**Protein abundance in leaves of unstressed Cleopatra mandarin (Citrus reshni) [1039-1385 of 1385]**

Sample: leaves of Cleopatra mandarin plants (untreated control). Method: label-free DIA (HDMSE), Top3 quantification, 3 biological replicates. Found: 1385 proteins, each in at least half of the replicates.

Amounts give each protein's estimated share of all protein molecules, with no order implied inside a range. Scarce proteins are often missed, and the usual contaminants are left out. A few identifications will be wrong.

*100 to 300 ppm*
id	protein
ndhJ	NAD(P)H-quinone oxidoreductase subunit J, chloroplastic
NP_001275804.1	putative eukaryotic translation initiation factor 1
NP_001275845.1	Beta-galactosidase
rps14	Small ribosomal subunit protein uS14c
XP_006464541.1	26s proteasome non-atpase regulatory subunit 12 homolog a
XP_006464764.1	Non-functional nadph-dependent codeinone reductase 2-like
XP_006464913.1	Ultraviolet-b receptor uvr8 isoform x4
XP_006465262.1	shikimate O-hydroxycinnamoyltransferase-like
XP_006465270.1	3-isopropylmalate dehydrogenase 2, chloroplastic-like
XP_006465345.1	Embryo-specific protein ats3b-like
XP_006465621.1	30S ribosomal protein S17, chloroplastic
XP_006465645.1	NADH dehydrogenase ubiquinone 1 alpha subcomplex subunit 2-like
XP_006465765.1	Peptidyl-prolyl cis-trans isomerase cyp22
XP_006466259.1	40S ribosomal protein S6
XP_006466659.1	Salicylic acid-binding protein 2-like
XP_006466930.1	peptidyl-prolyl cis-trans isomerase Pin1
XP_006466980.1	proteasome subunit alpha type-7
XP_006467052.2	basic endochitinase
XP_006467368.1	Pyrophosphate--fructose 6-phosphate 1-phosphotransferase subunit beta
XP_006467415.1	L-ascorbate oxidase homolog
XP_006467679.1	magnesium-chelatase subunit ChlI, chloroplastic
XP_006468997.1	phospholipase A1-IIdelta
XP_006469024.1	14-3-3-like protein d isoform x5
XP_006469036.1	protein trichome birefringence-like 39
XP_006469305.2	Isoflavone reductase homolog pcber-like
XP_006469367.1	ribonuclease 2
XP_006469397.1	Subtilisin-like protease sbt5.3 isoform x1
XP_006469431.1	Long chain acyl-coa synthetase 8
XP_006469469.1	Glucose-6-phosphate 1-dehydrogenase, chloroplastic-like
XP_006469732.1	beta-amylase
XP_006469913.1	Uncharacterized protein at4g28440
XP_006470213.1	GDSL esterase/lipase At5g14450
XP_006470434.1	Protein argonaute 4-like
XP_006470502.1	Cysteine proteinase inhibitor-like
XP_006470629.1	Sulfite reductase ferredoxin, chloroplastic
XP_006470782.1	Glutathione s-transferase zeta class-like
XP_006471142.1	heat shock 70 kDa protein, mitochondrial
XP_006471671.1	uncharacterized protein LOC102613829
XP_006471733.1	40s ribosomal protein s24-1
XP_006472078.1	Luminal-binding protein 5 isoform x1
XP_006472325.1	lecithin-cholesterol acyltransferase-like 1
XP_006472508.1	protein CutA, chloroplastic isoform X1
XP_006472713.1	30S ribosomal protein S13, chloroplastic
XP_006472922.1	Alcohol dehydrogenase 1 isoform x1
XP_006472942.1	uncharacterized protein LOC102623534 isoform X1
XP_006472972.1	Multicystatin-like, partial
XP_006473164.1	uncharacterized oxidoreductase At4g09670
XP_006473759.1	serine/threonine-protein kinase BSK1
XP_006474169.1	mitochondrial outer membrane protein porin 4
XP_006474274.1	RNA-binding KH domain-containing protein PEPPER
XP_006474276.1	26s proteasome non-atpase regulatory subunit 11 homolog
XP_006474427.1	eukaryotic initiation factor 4A-15-like
XP_006474461.1	17.7 kDa class II heat shock protein
XP_006474961.1	40S ribosomal protein S8-like
XP_006474997.1	Grpe protein homolog 2, mitochondrial isoform x3
XP_006475148.1	uncharacterized protein LOC102609098
XP_006475290.1	50S ribosomal protein L24, chloroplastic
XP_006475456.1	WD-40 repeat-containing protein MSI4
XP_006475531.1	12-oxophytodienoate reductase 3
XP_006475645.1	aspartate aminotransferase, cytoplasmic
XP_006475667.1	Uncharacterized protein loc102629174
XP_006475870.1	Methyl-cpg-binding domain-containing protein 11
XP_006476346.1	26S proteasome non-ATPase regulatory subunit 8 homolog A-like
XP_006476503.1	40s ribosomal protein s10-1 isoform x1
XP_006476605.1	60S ribosomal protein L34
XP_006476869.1	60S ribosomal protein L27a-3-like
XP_006477111.1	Gtp-binding protein yptm2
XP_006477269.1	primary amine oxidase-like
XP_006477434.1	thaumatin-like protein
XP_006477860.1	21 kda seed protein-like isoform x2
XP_006478222.1	Caffeic acid 3-o-methyltransferase-like isoform x1
XP_006479149.1	5-methyltetrahydropteroyltriglutamate--homocysteine methyltransferase 1-like
XP_006479280.1	60S ribosomal protein L13a-4
XP_006479339.1	4-hydroxy-3-methylbut-2-enyl diphosphate reductase, chloroplastic-like isoform x1
XP_006479343.1	Luminal-binding protein 5-like
XP_006479994.1	uncharacterized protein LOC102612478
XP_006480201.1	3-ketoacyl-CoA thiolase 2, peroxisomal
XP_006480240.1	3-isopropylmalate dehydratase large subunit, chloroplastic
XP_006480466.1	Calreticulin-3-like isoform x1
XP_006480586.1	L-ascorbate peroxidase 2, cytosolic
XP_006480977.1	26S proteasome non-ATPase regulatory subunit 7 homolog A
XP_006481778.1	Cytochrome b-c1 complex subunit 9
XP_006481937.1	Protein dj-1 homolog d isoform x2
XP_006481986.1	Magnesium-protoporphyrin ix monomethyl ester oxidative cyclase, chloroplastic
XP_006482038.2	Psbp domain-containing protein 6, chloroplastic
XP_006482106.1	Tho complex subunit 4d isoform x1
XP_006482135.1	Protein c2-domain aba-related 4-like isoform x2
XP_006482261.1	Ubiquitin receptor rad23c-like isoform x2
XP_006482689.1	Chaperone protein clpb3, chloroplastic isoform x1
XP_006482729.1	Udp-glucose 6-dehydrogenase 1
XP_006482906.1	Dna damage-repair/toleration protein drt100-like
XP_006483084.1	eukaryotic translation initiation factor 5A-2
XP_006483828.1	Aldehyde dehydrogenase family 2 member b7, mitochondrial
XP_006483999.1	T-complex protein 1 subunit epsilon
XP_006484043.1	3-oxoacyl-acyl-carrier-protein reductase 4
XP_006484548.1	Glutamine synthetase nodule isozyme
XP_006484686.1	protein CDI
XP_006484735.1	Aspartic proteinase cdr1-like
XP_006484798.1	Nadh--cytochrome b5 reductase 1
XP_006484849.1	Ribose-phosphate pyrophosphokinase 4
XP_006484905.1	4-hydroxyphenylpyruvate dioxygenase
XP_006485004.1	Uncharacterized oxidoreductase at1g06690, chloroplastic isoform x1
XP_006485457.1	Protein strictosidine synthase-like 4-like
XP_006485485.1	dnaJ protein homolog
XP_006485687.1	Probable aquaporin pip2-5
XP_006485696.1	uncharacterized protein LOC102623761 isoform X3
XP_006485775.1	serine/threonine-protein phosphatase 2A 65 kDa regulatory subunit A beta isoform-like
XP_006485787.1	Nadh dehydrogenase ubiquinone 1 beta subcomplex subunit 10-b
XP_006486062.1	2-oxoglutarate dehydrogenase, mitochondrial-like
XP_006486082.1	Udp-glucuronic acid decarboxylase 6-like
XP_006486087.1	Heat shock cognate 70 kda protein
XP_006486214.1	Peroxidase 4-like
XP_006486223.1	Alpha-soluble nsf attachment protein 2 isoform x1
XP_006486265.1	Eukaryotic translation initiation factor 2 subunit alpha homolog
XP_006486316.1	Phosphoinositide phospholipase c 2-like
XP_006486648.1	expansin-like A1
XP_006486753.1	proteasome subunit alpha type-7
XP_006486806.1	Proline iminopeptidase
XP_006486923.1	ATP-dependent Clp protease proteolytic subunit-related protein 1, chloroplastic
XP_006487053.1	Pi-plc x domain-containing protein at5g67130-like
XP_006487156.1	Ras-related protein rab7
XP_006487727.1	rubisco accumulation factor 1.1, chloroplastic
XP_006487774.1	Flowering locus k homology domain isoform x1
XP_006487793.1	pathogenesis-related protein PR-4A
XP_006488212.1	Enoyl-acyl-carrier-protein reductase, mitochondrial
XP_006488422.1	17.3 kda class i heat shock protein-like
XP_006488578.1	40s ribosomal protein s4-3 isoform x2
XP_006488820.1	Galactokinase
XP_006488840.1	ATP-citrate synthase beta chain protein 2
XP_006488958.1	Probable pyruvate kinase, cytosolic isozyme
XP_006489069.1	translationally-controlled tumor protein homolog
XP_006489207.1	Uncharacterized protein at4g15545 isoform x2
XP_006489377.1	uncharacterized protein LOC102626546
XP_006489465.1	early light-induced protein 1, chloroplastic
XP_006489724.1	Uncharacterized protein loc102630000
XP_006490404.1	Tripeptidyl-peptidase 2 isoform x2
XP_006490452.1	BAHD acyltransferase DCR
XP_006490513.1	uncharacterized protein LOC102620871
XP_006490614.1	protein SGT1 homolog B
XP_006490631.1	Heat shock protein 83
XP_006490787.1	Aldose 1-epimerase isoform x1
XP_006490894.1	Arginase 1, mitochondrial
XP_006491053.1	Phosphomannomutase
XP_006491136.1	uncharacterized protein LOC102608684
XP_006491191.1	uncharacterized protein LOC102623123
XP_006491492.1	40s ribosomal protein s6
XP_006491902.1	40s ribosomal protein s26-3-like
XP_006492275.1	Eukaryotic translation initiation factor 3 subunit i
XP_006492369.1	Long chain acyl-coa synthetase 1
XP_006492841.1	Activator of 90 kda heat shock protein atpase homolog
XP_006492860.1	Probable plastid-lipid-associated protein 13, chloroplastic isoform x1
XP_006492861.1	probable plastid-lipid-associated protein 13, chloroplastic isoform X2
XP_006493186.1	Small heat shock protein, chloroplastic isoform x1
XP_006493585.1	Delta-1-pyrroline-5-carboxylate synthase-like isoform x2
XP_006493641.1	ervatamin-B-like
XP_006493724.1	isocitrate dehydrogenase NADP
XP_006494935.1	alcohol dehydrogenase-like 7
XP_015383475.1	beta-glucosidase 44-like
XP_015383816.1	reticulon-4-interacting protein 1, mitochondrial isoform X3
XP_015383823.1	Perakine reductase-like isoform x2
XP_015384065.1	Esterase isoform x1
XP_015384519.1	uncharacterized protein LOC102617951 isoform X2
XP_015385377.1	Geranylgeranyl diphosphate reductase, chloroplastic
XP_015387465.1	Probable nucleoredoxin 1 isoform x2
XP_015388171.1	Heat shock 70 kda protein 18-like
XP_015388708.1	uncharacterized protein LOC102617996 isoform X3
XP_015388974.1	G-type lectin s-receptor-like serine/threonine-protein kinase at1g34300
XP_015389052.1	Peroxisomal fatty acid beta-oxidation multifunctional protein mfp2
XP_024949340.1	Probable plastid-lipid-associated protein 4, chloroplastic isoform x2
XP_024949455.1	Succinate-semialdehyde dehydrogenase, mitochondrial isoform x3
XP_024950676.1	Rhodanese-like/ppic domain-containing protein 12, chloroplastic isoform x2
XP_024950761.1	ruBisCO large subunit-binding protein subunit alpha, chloroplastic-like
XP_024950898.1	Protein transport protein sec13 homolog b-like
XP_024952206.1	tetraketide alpha-pyrone reductase 1-like isoform X3
XP_024952550.1	Low quality protein, uridine 5'-monophosphate synthase
XP_024952683.1	ATP sulfurylase 2 isoform X2
XP_024953051.1	Nudix hydrolase 20, chloroplastic-like isoform x2
XP_024953920.1	anthranilate N-methyltransferase-like
XP_024954455.1	Serine/arginine-rich-splicing factor sr34 isoform x3
XP_024955156.1	protein HOTHEAD-like isoform X2
XP_024956501.1	LOW QUALITY PROTEIN, aspartyl protease family protein At5g10770
XP_024957434.1	Ubiquitin-conjugating enzyme 13 isoform x1
XP_024957747.1	U2 small nuclear ribonucleoprotein a' isoform x3
YP_740518.1	Ribosomal protein l23 (chloroplast)

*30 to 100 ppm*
id	protein name
NP_001275869.1	secretory phospholipase A2 alpha precursor
NP_001307000.1	Polygalacturonase inhibitor precursor
rps15	Small ribosomal subunit protein uS15c
XP_006464570.1	Probable mannitol dehydrogenase
XP_006464573.1	monooxygenase 2-like
XP_006464623.1	probable pectinesterase/pectinesterase inhibitor 51
XP_006464806.1	30s ribosomal protein s20, chloroplastic
XP_006465333.1	26.5 kda heat shock protein, mitochondrial
XP_006466183.1	flavonol synthase/flavanone 3-hydroxylase
XP_006466426.1	Prostamide/prostaglandin f synthase
XP_006466480.1	uncharacterized protein LOC102609334 isoform X1
XP_006467004.1	uncharacterized protein LOC102610823
XP_006467323.1	Inositol-phosphate phosphatase
XP_006467438.1	peroxidase 42
XP_006467485.1	60S ribosomal protein L18a isoform X1
XP_006467757.1	dormancy-associated protein 1 isoform X1
XP_006467937.1	Probable nad(p)h dehydrogenase (quinone) fqr1-like 1 isoform x1
XP_006467960.1	cysteine-rich repeat secretory protein 38-like
XP_006468636.1	2-alkenal reductase (nadp(+)-dependent)
XP_006468676.1	alpha-galactosidase 1-like
XP_006468893.1	alpha-mannosidase At3g26720-like
XP_006468946.1	probable xyloglucan endotransglucosylase/hydrolase protein 5
XP_006469026.1	ubiquitin-conjugating enzyme E2 36
XP_006469144.1	Universal stress protein phos34
XP_006469183.2	10 kDa chaperonin, mitochondrial
XP_006469264.1	uncharacterized protein LOC102608194
XP_006469436.1	Acetyl-coa acetyltransferase, cytosolic 1
XP_006469729.1	cysteine-rich repeat secretory protein 38
XP_006469964.1	Small heat shock protein, chloroplastic
XP_006470046.1	30S ribosomal protein S21, chloroplastic
XP_006470102.1	60s ribosomal protein l7a-1
XP_006470158.1	26s proteasome non-atpase regulatory subunit 2 homolog a
XP_006470203.1	ras-related protein RABB1b isoform X2
XP_006470517.1	10 kDa chaperonin, mitochondrial-like
XP_006470848.1	cyanate hydratase-like isoform X1
XP_006471013.1	ferredoxin, leaf L-A-like
XP_006471283.1	3-oxo-Delta(4,5)-steroid 5-beta-reductase-like isoform X2
XP_006471654.1	Probable aldo-keto reductase 1 isoform x3
XP_006471655.1	probable aldo-keto reductase 1 isoform X4
XP_006471656.1	Probable aldo-keto reductase 1 isoform x6
XP_006471662.1	Probable aldo-keto reductase 1
XP_006471703.1	perakine reductase-like
XP_006471747.1	Bifunctional l-3-cyanoalanine synthase/cysteine synthase d2 isoform x2
XP_006471806.1	superoxide dismutase Cu-Zn
XP_006472097.1	26s proteasome regulatory subunit 6a homolog
XP_006472910.1	psbP domain-containing protein 4, chloroplastic isoform X1
XP_006472918.1	alcohol dehydrogenase
XP_006473207.1	tetratricopeptide repeat domain-containing protein PYG7, chloroplastic isoform X2
XP_006473369.1	serine carboxypeptidase II-3-like isoform X1
XP_006473392.1	Serpin-zx-like
XP_006473574.1	thioredoxin H1
XP_006473789.1	catalase-like isoform X1
XP_006473845.1	cysteine protease XCP2
XP_006474154.1	probable xyloglucan endotransglucosylase/hydrolase protein 23
XP_006474216.1	putative glucose-6-phosphate 1-epimerase
XP_006474456.1	17.3 kda class ii heat shock protein-like
XP_006474556.1	probable pectinesterase/pectinesterase inhibitor 12
XP_006474706.1	ubiquinone biosynthesis protein COQ9-B, mitochondrial
XP_006474836.1	heterogeneous nuclear ribonucleoprotein A3
XP_006475360.1	ATP-dependent 6-phosphofructokinase 3-like
XP_006476150.1	Burp domain protein rd22
XP_006476240.1	60s ribosomal protein l9
XP_006476506.1	probable polygalacturonase
XP_006476582.1	Tubulin beta chain-like
XP_006476774.1	Carbonic anhydrase 2-like
XP_006477007.1	argininosuccinate synthase, chloroplastic
XP_006477598.1	Eukaryotic translation initiation factor 5a-2
XP_006477900.1	caffeic acid 3-O-methyltransferase-like
XP_006477942.1	persulfide dioxygenase ETHE1 homolog, mitochondrial
XP_006478524.1	60S ribosomal protein L24
XP_006478545.1	2-alkenal reductase (nadp(+)-dependent)-like
XP_006478744.1	Hydroxyacylglutathione hydrolase 2, mitochondrial
XP_006479309.1	uncharacterized protein At4g13200, chloroplastic
XP_006479398.1	protein DMR6-LIKE OXYGENASE 2-like
XP_006479601.1	NADH dehydrogenase ubiquinone flavoprotein 2, mitochondrial
XP_006479993.1	60S ribosomal protein L18-2
XP_006480613.1	fasciclin-like arabinogalactan protein 11
XP_006480674.1	40s ribosomal protein s23
XP_006480749.1	Ras-related protein rabe1c
XP_006480920.1	class I heat shock protein-like
XP_006481016.1	clathrin light chain 3-like
XP_006481080.1	uncharacterized protein LOC102620461
XP_006481197.1	Protein fatty acid export 3, chloroplastic
XP_006481494.1	phenylalanine ammonia-lyase-like
XP_006481819.1	60S acidic ribosomal protein P2-4
XP_006483459.1	Chaperone protein clpb4, mitochondrial
XP_006484069.1	proteasome subunit beta type-5-B-like isoform X1
XP_006484434.1	Serine/threonine-protein phosphatase 2a 65 kda regulatory subunit a beta isoform
XP_006484457.1	Ubiquitin receptor rad23d-like
XP_006484524.1	probable mediator of RNA polymerase II transcription subunit 36b
XP_006484818.2	60s ribosomal protein l32-1
XP_006485192.1	ferredoxin, root R-B1-like
XP_006485203.1	Protein strictosidine synthase-like 4-like
XP_006485437.2	Uncharacterized protein loc102616321
XP_006485566.1	Uncharacterized protein loc102608939
XP_006485743.1	Enolase 1, chloroplastic
XP_006485767.1	actin-related protein 4 isoform X1
XP_006485878.1	serine carboxypeptidase-like 27
XP_006486063.1	ras-related protein RABE1a-like
XP_006486193.1	Alpha-galactosidase 3 isoform x1
XP_006486334.1	clathrin light chain 2
XP_006486450.1	18.1 kda class i heat shock protein-like
XP_006486757.1	subtilisin-like protease SBT1.6
XP_006487422.1	peptidyl-prolyl cis-trans isomerase 1
XP_006487788.1	pathogenesis-related protein PR-4-like
XP_006487844.1	Dnaj protein homolog anj1
XP_006487996.1	pheophorbide a oxygenase, chloroplastic
XP_006488017.1	xyloglucan endotransglucosylase/hydrolase protein 31
XP_006488022.1	S-adenosylmethionine synthase 3
XP_006488280.1	Actin-depolymerizing factor 1 isoform x2
XP_006488286.1	UDP-glucuronic acid decarboxylase 6
XP_006488427.1	17.3 kDa class I heat shock protein-like
XP_006488483.1	uncharacterized protein LOC102611033
XP_006488591.1	Uncharacterized protein loc102615550
XP_006489307.1	basic 7S globulin-like
XP_006489309.1	Basic 7s globulin-like
XP_006489373.1	heat shock 70 kDa protein 8
XP_006489466.1	perakine reductase
XP_006489581.2	basic 7S globulin-like
XP_006490014.1	ervatamin-B-like
XP_006490176.1	inhibitor of trypsin and hageman factor-like
XP_006490382.2	Low-temperature-induced 65 kda protein
XP_006490701.1	non-functional NADPH-dependent codeinone reductase 2-like
XP_006490754.1	histone H1-like
XP_006491500.3	Glucan endo-1,3-beta-glucosidase, acidic-like
XP_006492024.1	ATP synthase subunit epsilon, mitochondrial
XP_006492188.1	cytochrome P450 77A3-like
XP_006492318.1	Probable beta-d-xylosidase 2 isoform x1
XP_006492411.1	Uncharacterized protein loc102626856
XP_006492787.1	uncharacterized protein LOC102628405 isoform X1
XP_006493443.1	ribulose bisphosphate carboxylase/oxygenase activase, chloroplastic isoform X1
XP_006493693.1	uncharacterized protein LOC102610669 isoform X2
XP_006493775.2	2-dehydro-3-deoxyphosphooctonate aldolase
XP_006493937.1	electron transfer flavoprotein subunit alpha, mitochondrial isoform X2
XP_006494274.1	linoleate 13S-lipoxygenase 2-1, chloroplastic
XP_006494848.1	homogentisate 1,2-dioxygenase
XP_015381399.1	gamma-glutamyl hydrolase 1-like isoform X4
XP_015383106.1	Glyceraldehyde-3-phosphate dehydrogenase, cytosolic-like
XP_015385412.1	pectinesterase inhibitor 10-like
XP_015385701.1	alpha-galactosidase-like isoform X2
XP_015387416.1	probable inactive purple acid phosphatase 1 isoform X2
XP_024949206.1	Putative 3,4-dihydroxy-2-butanone kinase isoform x3
XP_024949378.1	protein DJ-1 homolog B-like
XP_024949577.1	Pectin acetylesterase 8-like
XP_024950001.1	2-alkenal reductase (NADP(+)-dependent)-like
XP_024952735.1	probable aldo-keto reductase 1 isoform X2
XP_024954285.1	caffeic acid 3-O-methyltransferase 1-like
XP_024955437.1	Uncharacterized protein loc112498572
XP_024957621.1	Chromatin remodeling protein shl isoform x2
XP_024957972.1	probable pectate lyase 1 isoform X2

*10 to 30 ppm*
gene or accession	protein
NP_001275812.1	ACC oxidase
XP_006465713.1	mitochondrial-processing peptidase subunit alpha
XP_006466549.1	ADP-ribosylation factor 1
XP_006467463.1	calcyclin-binding protein isoform X1
XP_006469242.1	1-aminocyclopropane-1-carboxylate oxidase homolog 4-like
XP_006486820.1	pathogenesis-related protein 1-like
XP_006486883.1	probable zinc metallopeptidase EGY3, chloroplastic
XP_006488270.1	17.4 kDa class I heat shock protein-like
XP_006494043.1	stearoyl-acyl-carrier-protein 9-desaturase, chloroplastic
XP_015380933.1	uncharacterized protein LOC107174493
XP_024952535.1	Dna damage-repair/toleration protein drt102

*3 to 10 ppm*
id	name
XP_006485043.1	superoxide dismutase Fe, chloroplastic-like isoform X2
XP_006485968.1	glutathione S-transferase L3